# Mycobacterium tuberculosis blaC Beta-lactamase

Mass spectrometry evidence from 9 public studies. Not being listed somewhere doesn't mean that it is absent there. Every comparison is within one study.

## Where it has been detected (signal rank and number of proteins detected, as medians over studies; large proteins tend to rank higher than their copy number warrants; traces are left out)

- cultured cells: no. 900 of 2100 (7 studies, 620 to 1000)

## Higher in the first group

- acid stress pH 4.5 vs pH 6.5, in culture filtrate of Mycobacterium tuberculosis clinical isolate S169 cultures: 3-fold (n=3)

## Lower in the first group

- corramycin (0.125x MIC, 5 d) vs DMSO, in Mycobacterium tuberculosis H37Ra cells grown in 7H9 medium with OADC: 1.5-fold (n=4)